**Streptomyces coelicolor SCO0526 – Possible oxidoreductase**

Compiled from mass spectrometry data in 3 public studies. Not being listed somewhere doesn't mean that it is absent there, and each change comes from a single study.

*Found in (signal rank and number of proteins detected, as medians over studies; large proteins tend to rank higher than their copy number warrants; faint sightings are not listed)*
• cultured cells — #1200 of 2100 (1 study)

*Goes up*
• mycelium of Streptomyces coelicolor M145 from batch fermentations | 41 h vs 29 h after inoculation (after vs before phosphate depletion) | quantified only in M145 41 h (n=3)
• Streptomyces coelicolor A3(2) scbA deletion strains grown on solid 79NG medium | atrA overexpression vs empty vector, both in scbA deletion strain, 27 h | 1.9x (n=3)

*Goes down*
• mycelium of Streptomyces coelicolor M1152 from batch fermentations vs mycelium of Streptomyces coelicolor M145 from batch fermentations | M1152 vs M145 at 33 h after inoculation | 1.6x (n=3)
• Streptomyces coelicolor colonies grown on SFM agar | strain 2H1I vs wild type | 1.8x (n=3)
• Streptomyces coelicolor colonies grown on SFM agar | strain 8H1B vs wild type | 1.7x (n=3)
• Streptomyces coelicolor colonies grown on SFM agar | strain 9H1B vs wild type | 1.8x (n=3)